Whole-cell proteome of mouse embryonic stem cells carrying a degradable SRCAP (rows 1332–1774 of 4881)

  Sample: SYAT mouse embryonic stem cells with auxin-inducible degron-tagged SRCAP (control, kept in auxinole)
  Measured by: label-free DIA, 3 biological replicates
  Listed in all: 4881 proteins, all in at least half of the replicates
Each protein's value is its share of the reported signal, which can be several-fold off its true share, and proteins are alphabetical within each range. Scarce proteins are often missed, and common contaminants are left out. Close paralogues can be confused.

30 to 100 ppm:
  Acadl (Long-chain specific acyl-CoA dehydrogenase, mitochondrial)
  Acot9 (Acyl-coenzyme A thioesterase 9, mitochondrial)
  Acp6 (Lysophosphatidic acid phosphatase type 6)
  Actr1b (Beta-centractin)
  Actr3 (Actin-related protein 3)
  Acy1 (Aminoacylase-1)
  Afdn (Afadin)
  Afg3l2 (Mitochondrial inner membrane m-AAA protease component AFG3L2)
  Agfg1 (Arf-GAP domain and FG repeat-containing protein 1)
  Ahnak2 (AHNAK nucleoprotein 2)
  Ajuba (LIM domain-containing protein ajuba)
  Akr1b8 (Aldose reductase-related protein 2)
  Aldh18a1 (Delta-1-pyrroline-5-carboxylate synthase)
  Ankrd17 (Ankyrin repeat domain-containing protein 17)
  Anxa7 (Annexin A7)
  Ap2a1 (AP-2 complex subunit alpha-1)
  Ap3d1 (AP-3 complex subunit delta-1)
  Apoo (MICOS complex subunit Mic26)
  Arf4 (ADP-ribosylation factor 4)
  Arf5 (ADP-ribosylation factor 5)
  Asph (Aspartyl/asparaginyl beta-hydroxylase)
  Atad1 (Outer mitochondrial transmembrane helix translocase)
  Atad2 (ATPase family AAA domain-containing protein 2)
  Atf7ip (Activating transcription factor 7-interacting protein 1)
  Atl2 (Atlastin-2)
  Atp5f1e (ATP synthase F(1) complex subunit epsilon, mitochondrial)
  Atp5pb (ATP synthase peripheral stalk subunit b, mitochondrial)
  Atp6v1b2 (V-type proton ATPase subunit B, brain isoform)
  Atxn2 (Ataxin-2)
  Bcar1 (Breast cancer anti-estrogen resistance protein 1)
  Bccip (BRCA2 and CDKN1A-interacting protein)
  Bend3 (BEN domain-containing protein 3)
  Birc6 (Dual E2 ubiquitin-conjugating enzyme/E3 ubiquitin-protein ligase BIRC6)
  Blvrb (Flavin reductase (NADPH))
  Bola1 (BolA-like protein 1)
  Bptf (Bromodomain PHD finger transcription factor)
  Btf3l4 (Transcription factor BTF3 homolog 4)
  Ca13 (Carbonic anhydrase 13)
  Cab39 (Calcium-binding protein 39)
  Cald1 (Caldesmon 1)
  Camsap3 (Calmodulin-regulated spectrin-associated protein 3)
  Cap1 (Adenylyl cyclase-associated protein 1)
  Capg (Macrophage-capping protein)
  Casp3 (Caspase-3)
  Ccdc124 (Coiled-coil domain-containing protein 124)
  Ccdc25 (Coiled-coil domain-containing protein 25)
  Ccdc86 (Coiled-coil domain-containing protein 86)
  Cd2ap (CD2-associated protein)
  Cdc16 (Cell division cycle protein 16 homolog)
  Cdc23 (Cell division cycle protein 23 homolog)
  Cdc34 (Ubiquitin-conjugating enzyme E2 R1)
  Cdca8 (Borealin)
  Cdk9 (Cyclin-dependent kinase 9)
  Cdkn2aip (CDKN2A-interacting protein)
  Cdv3 (Protein CDV3)
  Cebpz (CCAAT/enhancer-binding protein zeta)
  Cenpf (Centromere protein F)
  Cggbp1 (CGG triplet repeat-binding protein 1)
  Chaf1a (Chromatin assembly factor 1 subunit A)
  Chd1 (Chromodomain-helicase-DNA-binding protein 1)
  Chmp2a (Charged multivesicular body protein 2a)
  Chmp3 (Charged multivesicular body protein 3)
  Chtop (Chromatin target of PRMT1 protein)
  Cisd1 (CDGSH iron-sulfur domain-containing protein 1)
  Clasp1 (CLIP-associating protein 1)
  Clic4 (Chloride intracellular channel protein 4)
  Clpp (ATP-dependent Clp protease proteolytic subunit, mitochondrial)
  Clpx (ATP-dependent clpX-like chaperone, mitochondrial)
  Cnot3 (CCR4-NOT transcription complex subunit 3)
  Colgalt1 (Procollagen galactosyltransferase 1)
  Copg1 (Coatomer subunit gamma-1)
  Cops3 (COP9 signalosome complex subunit 3)
  Cops5 (COP9 signalosome complex subunit 5)
  Crk (Adapter molecule crk)
  Crnkl1 (Crooked neck-like protein 1)
  Csnk2b (Casein kinase II subunit beta)
  Csrp1 (Cysteine and glycine-rich protein 1)
  Csrp2 (Cysteine and glycine-rich protein 2)
  Cstf1 (Cleavage stimulation factor subunit 1)
  Ctdp1 (RNA polymerase II subunit A C-terminal domain phosphatase)
  Cth (Cystathionine gamma-lyase)
  Cul2 (Cullin-2)
  Cul5 (Cullin-5)
  Cxadr (Coxsackievirus and adenovirus receptor homolog)
  Cyfip1 (Cytoplasmic FMR1-interacting protein 1)
  Cyp51a1 (Lanosterol 14-alpha demethylase)
  Dctpp1 (dCTP pyrophosphatase 1)
  Ddah1 (N(G),N(G)-dimethylarginine dimethylaminohydrolase 1)
  Ddah2 (Putative hydrolase DDAH2)
  Ddost (Dolichyl-diphosphooligosaccharide--protein glycosyltransferase 48 kDa subunit)
  Ddx10 (Probable ATP-dependent RNA helicase DDX10)
  Ddx20 (Probable ATP-dependent RNA helicase DDX20)
  Ddx31 (ATP-dependent DNA helicase DDX31)
  Ddx3y (ATP-dependent RNA helicase DDX3Y)
  Ddx41 (Probable ATP-dependent RNA helicase DDX41)
  Ddx50 (ATP-dependent RNA helicase DDX50)
  Ddx51 (ATP-dependent RNA helicase DDX51)
  Decr1 (2,4-dienoyl-CoA reductase [(3E)-enoyl-CoA-producing], mitochondrial)
  Derpc (Decreased expression in renal and prostate cancer protein)
  Dhodh (Dihydroorotate dehydrogenase (quinone), mitochondrial)
  Dhx36 (ATP-dependent DNA/RNA helicase DHX36)
  Dhx38 (RNA helicase)
  Diaph3 (Protein diaphanous homolog 3)
  Dlst (Dihydrolipoyllysine-residue succinyltransferase component of 2-oxoglutarate dehydrogenase complex, mitochondrial)
  Dnajb6 (DnaJ homolog subfamily B member 6)
  Dpysl3 (Dihydropyrimidinase-related protein 3)
  Dus3l (tRNA-dihydrouridine(47) synthase [NAD(P)(+)]-like)
  Dusp9 (Dual specificity protein phosphatase)
  Dynll2 (Dynein light chain 2, cytoplasmic)
  Dynlt1 (Dynein light chain Tctex-type 1)
  E2f4 (Transcription factor E2F4)
  Eif1a (Eukaryotic translation initiation factor 1A)
  Eif2b3 (Eukaryotic translation initiation factor 2B, subunit 3)
  Eif5b (Eukaryotic translation initiation factor 5B)
  Elac2 (Zinc phosphodiesterase ELAC protein 2)
  Elf2 (ETS-related transcription factor Elf-2)
  Elp1 (Elongator complex protein 1)
  Ercc6l (DNA excision repair protein ERCC-6-like)
  Erlin2 (Erlin-2)
  Exosc5 (Exosome complex component RRP46)
  Exosc9 (Exosome complex component RRP45)
  Ezh2 (Histone-lysine N-methyltransferase EZH2)
  Fam136a (Protein FAM136A)
  Fam169a (Soluble lamin-associated protein of 75 kDa)
  Fam50a (Protein FAM50A)
  Fam98b (Protein FAM98B)
  Fcf1 (rRNA-processing protein FCF1 homolog)
  Fkbp10 (Peptidyl-prolyl cis-trans isomerase FKBP10)
  Fkbp5 (Peptidyl-prolyl cis-trans isomerase FKBP5)
  Fsaf1 (40S small subunit processome assembly factor 1)
  Fto (Alpha-ketoglutarate-dependent dioxygenase FTO)
  Fxn (Frataxin, mitochondrial)
  Fyttd1 (UAP56-interacting factor)
  Galk1 (Galactokinase)
  Gbp2 (Guanylate-binding protein 2)
  Gfer (FAD-linked sulfhydryl oxidase ALR)
  Gga2 (ADP-ribosylation factor-binding protein GGA2)
  Gins3 (DNA replication complex GINS protein PSF3)
  Gins4 (DNA replication complex GINS protein SLD5)
  Gna11 (Guanine nucleotide-binding protein subunit alpha-11)
  Gnl1 (Guanine nucleotide-binding protein-like 1)
  Gnl2 (Nucleolar GTP-binding protein 2)
  Golgb1 (Golgi autoantigen, golgin subfamily b, macrogolgin 1)
  Gpa33 (Cell surface A33 antigen)
  Gpd2 (Glycerol-3-phosphate dehydrogenase, mitochondrial)
  Grb2 (Growth factor receptor-bound protein 2)
  Gtf2f1 (General transcription factor IIF subunit 1)
  Gtf3c5 (General transcription factor 3C polypeptide 5)
  Gtse1 (G2 and S phase-expressed protein 1)
  Guk1 (Guanylate kinase)
  H1-6 (Histone H1t)
  Hadh (Hydroxyacyl-coenzyme A dehydrogenase, mitochondrial)
  Hdac2 (Histone deacetylase 2)
  Hdgfl2 (Hepatoma-derived growth factor-related protein 2)
  Hgh1 (Protein HGH1 homolog)
  Hgs (Hepatocyte growth factor-regulated tyrosine kinase substrate)
  Hibadh (3-hydroxyisobutyrate dehydrogenase, mitochondrial)
  Hirip3 (HIRA-interacting protein 3)
  Hmbs (Porphobilinogen deaminase)
  Hmox1 (Heme oxygenase 1)
  Hmox2 (Heme oxygenase 2)
  Hnrnph2 (Heterogeneous nuclear ribonucleoprotein H2)
  Hnrnpul1 (Heterogeneous nuclear ribonucleoprotein U-like protein 1)
  Hsd17b12 (Very-long-chain 3-oxoacyl-CoA reductase)
  Hspa14 (Heat shock 70 kDa protein 14)
  Ifrd1 (Interferon-related developmental regulator 1)
  Ifrd2 (Interferon-related developmental regulator 2)
  Igbp1 (Immunoglobulin-binding protein 1)
  Imp3 (U3 small nucleolar ribonucleoprotein protein IMP3)
  Iqgap1 (Ras GTPase-activating-like protein IQGAP1)
  Ist1 (IST1 homolog)
  Itpa (Inosine triphosphate pyrophosphatase)
  Kat6b (Histone acetyltransferase KAT6B)
  Kdm2a (Lysine-specific demethylase 2A)
  Kif11 (Kinesin-like protein KIF11)
  Kif20a (Kinesin-like protein KIF20A)
  Kif20b (Kinesin-like protein KIF20B)
  Kif22 (Kinesin-like protein KIF22)
  Krt18 (Keratin, type I cytoskeletal 18)
  Ktn1 (Kinectin)
  Lamc1 (Laminin subunit gamma-1)
  Lamp2 (Lysosome-associated membrane glycoprotein 2)
  Larp4b (La-related protein 4B)
  Lbr (Delta(14)-sterol reductase LBR)
  Lima1 (LIM domain and actin-binding protein 1)
  Lman1 (Protein ERGIC-53)
  Lonp1 (Lon protease homolog, mitochondrial)
  Lrp2 (Low-density lipoprotein receptor-related protein 2)
  Lsg1 (Large subunit GTPase 1 homolog)
  Lzic (Protein LZIC)
  M6pr (Cation-dependent mannose-6-phosphate receptor)
  Macroh2a2 (Core histone macro-H2A.2)
  Manf (Mesencephalic astrocyte-derived neurotrophic factor)
  Map1s (Microtubule-associated protein 1S)
  Max (Protein max)
  Mcts2 (Malignant T-cell-amplified sequence 2)
  Mdc1 (Mediator of DNA damage checkpoint protein 1)
  Med14 (Mediator of RNA polymerase II transcription subunit 14)
  Mettl16 (RNA N(6)-adenosine-methyltransferase METTL16)
  Mis18bp1 (Mis18-binding protein 1)
  Mnat1 (CDK-activating kinase assembly factor MAT1)
  Morc2a (ATPase MORC2A)
  Morf4l1 (Mortality factor 4-like protein 1)
  Mphosph6 (M-phase phosphoprotein 6)
  Mre11 (Double-strand break repair protein MRE11)
  Mrpl1 (Large ribosomal subunit protein uL1m)
  Mrpl11 (Large ribosomal subunit protein uL11m)
  Mrpl21 (Large ribosomal subunit protein bL21m)
  Mrps17 (Small ribosomal subunit protein uS17m)
  Mrps21 (Small ribosomal subunit protein bS21m)
  Mrps23 (Small ribosomal subunit protein mS23)
  Msi2 (RNA-binding protein Musashi homolog 2)
  Mta3 (Metastasis-associated protein MTA3)
  Mtap (S-methyl-5'-thioadenosine phosphorylase)
  Mydgf (Myeloid-derived growth factor)
  Myh10 (Myosin-10)
  Naf1 (H/ACA ribonucleoprotein complex non-core subunit NAF1)
  Ncapd2 (Condensin complex subunit 1)
  Ncapg (Non-SMC condensin I complex, subunit G)
  Ndufab1 (Acyl carrier protein, mitochondrial)
  Ndufb4 (NADH dehydrogenase [ubiquinone] 1 beta subcomplex subunit 4)
  Necap1 (Adaptin ear-binding coat-associated protein 1)
  Nedd8 (Ubiquitin-like protein NEDD8)
  Nfyc (Nuclear transcription factor Y subunit gamma)
  Ngdn (Neuroguidin)
  Nip7 (60S ribosome subunit biogenesis protein NIP7 homolog)
  Nipsnap1 (Protein NipSnap homolog 1)
  Nit2 (Omega-amidase NIT2)
  Noc4l (Nucleolar complex protein 4 homolog)
  Nol10 (Nucleolar protein 10)
  Nol11 (Nucleolar protein 11)
  Nol12 (Nucleolar protein 12)
  Nol9 (Polynucleotide 5'-hydroxyl-kinase NOL9)
  Nop53 (Ribosome biogenesis protein NOP53)
  Nop9 (Nucleolar protein 9)
  Npl (N-acetylneuraminate lyase)
  Nqo1 (NAD(P)H dehydrogenase [quinone] 1)
  Nrdc (Nardilysin)
  Nsfl1c (NSFL1 cofactor p47)
  Nubp1 (Cytosolic Fe-S cluster assembly factor NUBP1)
  Nudcd3 (NudC domain-containing protein 3)
  Nup155 (Nuclear pore complex protein Nup155)
  Nup43 (Nucleoporin Nup43)
  Nup88 (Nuclear pore complex protein Nup88)
  Ogdh (2-oxoglutarate dehydrogenase complex component E1)
  Paf1 (RNA polymerase II-associated factor 1 homolog)
  Pafah1b2 (Platelet-activating factor acetylhydrolase IB subunit alpha2)
  Paip2b (Polyadenylate-binding protein-interacting protein 2B)
  Pak4 (Serine/threonine-protein kinase PAK 4)
  Papola (Poly(A) polymerase alpha)
  Pdcl3 (Phosducin-like protein 3)
  Pds5a (Sister chromatid cohesion protein PDS5 homolog A)
  Pepd (Xaa-Pro dipeptidase)
  Pfkp (ATP-dependent 6-phosphofructokinase, platelet type)
  Pin1 (Peptidyl-prolyl cis-trans isomerase NIMA-interacting 1)
  Pipox (Peroxisomal sarcosine oxidase)
  Pitrm1 (Presequence protease, mitochondrial)
  Plekha7 (Pleckstrin homology domain-containing family A member 7)
  Plekhf2 (Pleckstrin homology domain-containing family F member 2)
  Pmm1 (Phosphomannomutase 1)
  Pmpcb (Mitochondrial-processing peptidase subunit beta)
  Pmvk (Phosphomevalonate kinase)
  Pogz (Pogo transposable element with ZNF domain)
  Polk (DNA polymerase kappa)
  Polr1e (DNA-directed RNA polymerase I subunit RPA49)
  Polr2j (DNA-directed RNA polymerase II subunit RPB11)
  Pop4 (Ribonuclease P protein subunit p29)
  Ppa2 (Inorganic pyrophosphatase 2, mitochondrial)
  Ppat (Amidophosphoribosyltransferase)
  Ppie (Peptidyl-prolyl cis-trans isomerase E)
  Ppp1r10 (Serine/threonine-protein phosphatase 1 regulatory subunit 10)
  Ppp1r2 (Protein phosphatase inhibitor 2)
  Ppp2r1b (Serine/threonine-protein phosphatase 2A 65 kDa regulatory subunit A beta isoform)
  Ppp4r1 (Serine/threonine-protein phosphatase 4 regulatory subunit 1)
  Ppp4r2 (Serine/threonine-protein phosphatase 4 regulatory subunit 2)
  Ppwd1 (Peptidylprolyl isomerase domain and WD repeat-containing protein 1)
  Prdx5 (Peroxiredoxin-5, mitochondrial)
  Prep (Prolyl endopeptidase)
  Prp4k (Serine/threonine-protein kinase PRP4 homolog)
  Prpsap2 (Phosphoribosyl pyrophosphate synthase-associated protein 2)
  Psmd3 (26S proteasome non-ATPase regulatory subunit 3)
  Psmd5 (26S proteasome non-ATPase regulatory subunit 5)
  Psme3ip1 (PSME3-interacting protein)
  Psmg1 (Proteasome assembly chaperone 1)
  Pspc1 (Paraspeckle component 1)
  Psph (Phosphoserine phosphatase)
  Ptk7 (Inactive tyrosine-protein kinase 7)
  Ptpa (Serine/threonine-protein phosphatase 2A activator)
  Ptrh2 (Peptidyl-tRNA hydrolase 2, mitochondrial)
  Pus1 (Pseudouridylate synthase 1 homolog)
  Pus7 (Pseudouridylate synthase 7 homolog)
  Pwwp2a (PWWP domain-containing protein 2A)
  Pycard (Apoptosis-associated speck-like protein containing a CARD)
  Qrich1 (Transcriptional regulator QRICH1)
  Qtrt1 (Queuine tRNA-ribosyltransferase catalytic subunit 1)
  Rab10 (Ras-related protein Rab-10)
  Rab14 (Ras-related protein Rab-14)
  Rab23 (Ras-related protein Rab-23)
  Rab2a (Ras-related protein Rab-2A)
  Rab8a (Ras-related protein Rab-8A)
  Rab9a (Ras-related protein Rab-9A)
  Rabif (Guanine nucleotide exchange factor MSS4)
  Rars2 (Probable arginine--tRNA ligase, mitochondrial)
  Rasip1 (Ras-interacting protein 1)
  Rbbp6 (E3 ubiquitin-protein ligase RBBP6)
  Rbfox2 (RNA binding protein fox-1 homolog 2)
  Rbm10 (RNA-binding protein 10)
  Rbm22 (Pre-mRNA-splicing factor RBM22)
  Rbm26 (RNA-binding protein 26)
  Rbm4 (RNA-binding protein 4)
  Rbpms2 (RNA-binding protein with multiple splicing 2)
  Rexo4 (RNA exonuclease 4)
  Rfc5 (Replication factor C subunit 5)
  Rimoc1 (RAB7A-interacting MON1-CCZ1 complex subunit 1)
  Rnaseh2a (Ribonuclease H2 subunit A)
  Rnf2 (E3 ubiquitin-protein ligase RING2)
  Rnh1 (Ribonuclease inhibitor)
  Rnmt (mRNA cap guanine-N(7) methyltransferase)
  Rpa2 (Replication protein A 32 kDa subunit)
  Rpap3 (RNA polymerase II-associated protein 3)
  Rpl29 (Large ribosomal subunit protein eL29)
  Rrp1 (Ribosomal RNA processing protein 1 homolog A)
  Rrp7a (Ribosomal RNA-processing protein 7 homolog A)
  Rrp8 (Ribosomal RNA-processing protein 8)
  Rrp9 (U3 small nucleolar RNA-interacting protein 2)
  Rsl24d1 (Probable ribosome biogenesis protein RLP24)
  Rtf1 (RNA polymerase-associated protein RTF1 homolog)
  Rtn4 (Reticulon-4)
  Safb2 (Scaffold attachment factor B2)
  Samhd1 (Deoxynucleoside triphosphate triphosphohydrolase SAMHD1)
  Sap30 (Histone deacetylase complex subunit SAP30)
  Sart1 (U4/U6.U5 tri-snRNP-associated protein 1)
  Sart3 (Spliceosome associated factor 3, U4/U6 recycling protein)
  Scaf8 (SR-related and CTD-associated factor 8)
  Scyl2 (SCY1-like protein 2)
  Sec23ip (SEC23-interacting protein)
  Seh1l (Nucleoporin SEH1)
  Serpinb6 (Serpin B6)
  Serpinh1 (Serpin H1)
  Sfswap (Splicing factor, suppressor of white-apricot homolog)
  Skt (Sickle tail protein)
  Slc2a3 (Solute carrier family 2, facilitated glucose transporter member 3)
  Slx9 (Ribosome biogenesis protein SLX9 homolog)
  Smarcad1 (SWI/SNF-related matrix-associated actin-dependent regulator of chromatin subfamily A containing DEAD/H box 1)
  Smarce1 (SWI/SNF-related matrix-associated actin-dependent regulator of chromatin subfamily E member 1)
  Smc5 (Structural maintenance of chromosomes protein 5)
  Snrpa (U1 small nuclear ribonucleoprotein A)
  Sox2 (Transcription factor SOX-2)
  Spag7 (Sperm-associated antigen 7)
  Spen (Msx2-interacting protein)
  Srbd1 (S1 RNA-binding domain-containing protein 1)
  Srek1 (Splicing regulatory glutamine/lysine-rich protein 1)
  Srfbp1 (Serum response factor-binding protein 1)
  Srp19 (Signal recognition particle 19 kDa protein)
  Srp54 (Signal recognition particle subunit SRP54)
  Srpk1 (SRSF protein kinase 1)
  Srpra (Signal recognition particle receptor subunit alpha)
  Srsf4 (Serine/arginine-rich splicing factor 4)
  Srsf9 (Serine/arginine-rich splicing factor 9)
  Ssu72 (RNA polymerase II subunit A C-terminal domain phosphatase SSU72)
  Stag2 (Cohesin subunit SA-2)
  Stub1 (E3 ubiquitin-protein ligase CHIP)
  Sucla2 (Succinate--CoA ligase [ADP-forming] subunit beta, mitochondrial)
  Suds3 (Sin3 histone deacetylase corepressor complex component SDS3)
  Swap70 (Switch-associated protein 70)
  Swi5 (DNA repair protein SWI5 homolog)
  Sympk (Symplekin)
  Taf15 (TAF15 RNA polymerase II, TATA box binding protein (TBP)-associated factor)
  Tasor (Protein TASOR)
  Tbc1d15 (TBC1 domain family member 15)
  Tbcb (Tubulin-folding cofactor B)
  Tcf7l1 (Transcription factor 7-like 1)
  Tdh (L-threonine 3-dehydrogenase, mitochondrial)
  Tet1 (Methylcytosine dioxygenase TET1)
  Tfdp1 (Transcription factor Dp-1)
  Tgs1 (Trimethylguanosine synthase)
  Thoc2 (THO complex subunit 2)
  Thumpd1 (THUMP domain-containing protein 1)
  Tia1 (Cytotoxic granule associated RNA binding protein TIA1)
  Tiprl (TIP41-like protein)
  Top3a (DNA topoisomerase 3-alpha)
  Tox4 (TOX high mobility group box family member 4)
  Tp53bp1 (TP53-binding protein 1)
  Tpp2 (Tripeptidyl-peptidase 2)
  Tra2a (Transformer-2 protein homolog alpha)
  Trim24 (Transcription intermediary factor 1-alpha)
  Trim25 (E3 ubiquitin/ISG15 ligase TRIM25)
  Trim33 (E3 ubiquitin-protein ligase TRIM33)
  Trim71 (E3 ubiquitin-protein ligase TRIM71)
  Trmt2a (tRNA (uracil-5-)-methyltransferase homolog A)
  Tsfm (Elongation factor Ts, mitochondrial)
  Tsnax (Translin-associated protein X)
  Ttk (Dual specificity protein kinase TTK)
  Tubb3 (Tubulin beta-3 chain)
  Tubg1 (Tubulin gamma-1 chain)
  Twf1 (Twinfilin-1)
  Twf2 (Twinfilin-2)
  Txlng (Gamma-taxilin)
  Txndc5 (Thioredoxin domain-containing protein 5)
  Uaca (Uveal autoantigen with coiled-coil domains and ankyrin repeats)
  Uap1l1 (UDP-N-acetylhexosamine pyrophosphorylase-like protein 1)
  Uba6 (Ubiquitin-like modifier-activating enzyme 6)
  Ubap2 (Ubiquitin-associated protein 2)
  Ube2s (Ubiquitin-conjugating enzyme E2 S)
  Ube2z (Ubiquitin-conjugating enzyme E2 Z)
  Ube4b (Ubiquitin conjugation factor E4 B)
  Ubqln4 (Ubiquilin-4)
  Ubr7 (Putative E3 ubiquitin-protein ligase UBR7)
  Ubxn2b (UBX domain-containing protein 2B)
  Ufd1 (Ubiquitin recognition factor in ER-associated degradation protein 1)
  Uggt1 (UDP-glucose:glycoprotein glucosyltransferase 1)
  Uqcrc1 (Cytochrome b-c1 complex subunit 1, mitochondrial)
  Uqcrc2 (Cytochrome b-c1 complex subunit 2, mitochondrial)
  Uqcrq (Cytochrome b-c1 complex subunit 8)
  Urod (Uroporphyrinogen decarboxylase)
  Uso1 (General vesicular transport factor p115)
  Usp9x (Ubiquitin carboxyl-terminal hydrolase 9X)
  Vasp (Vasodilator-stimulated phosphoprotein)
  Wdr1 (WD repeat-containing protein 1)
  Wdr18 (WD repeat-containing protein 18)
  Wdr3 (WD repeat-containing protein 3)
  Wdr70 (WD repeat-containing protein 70)
  Wdr82 (WD repeat-containing protein 82)
  Wrnip1 (ATPase WRNIP1)
  Xab2 (Pre-mRNA-splicing factor SYF1)
  Xpo5 (Exportin-5)
  Yap1 (Transcriptional coactivator YAP1)
  Ybx3 (Y-box-binding protein 3)
  Ylpm1 (YLP motif-containing protein 1)
  Yrdc (Threonylcarbamoyl-AMP synthase)
  Ythdf2 (YTH domain-containing family protein 2)
  Zc3h13 (Zinc finger CCCH domain-containing protein 13)
  Zc3h15 (Zinc finger CCCH domain-containing protein 15)
  Zc3h18 (Zinc finger CCCH domain-containing protein 18)
  Zc3hc1 (Zinc finger C3HC-type protein 1)
  Zfp57 (Zinc finger protein 57)
  Zmym2 (Zinc finger MYM-type protein 2)
  Znf512 (Zinc finger protein 512)
  Znf593 (Zinc finger protein 593)
  Znf622 (Cytoplasmic 60S subunit biogenesis factor ZNF622)
  Znhit6 (Box C/D snoRNA protein 1)
  Zpr1 (Zinc finger protein ZPR1)
  Zwint (Outer kinetochore KNL1 complex subunit ZWINT)